Title: CTHT_0007940 (non-specific serine/threonine protein kinase) in Chaetomium thermophilum

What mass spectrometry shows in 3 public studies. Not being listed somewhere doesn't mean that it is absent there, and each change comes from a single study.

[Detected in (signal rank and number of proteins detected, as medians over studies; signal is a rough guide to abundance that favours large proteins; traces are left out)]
* mycelium  no. 480 of 3700 (1 study)
* cultured cells  no. 600 of 5000 (1 study)

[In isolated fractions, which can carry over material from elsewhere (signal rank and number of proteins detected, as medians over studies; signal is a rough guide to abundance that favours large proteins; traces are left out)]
* cultured cells, high-molecular-weight SEC fractions  no. 310 of 3000 (1 study)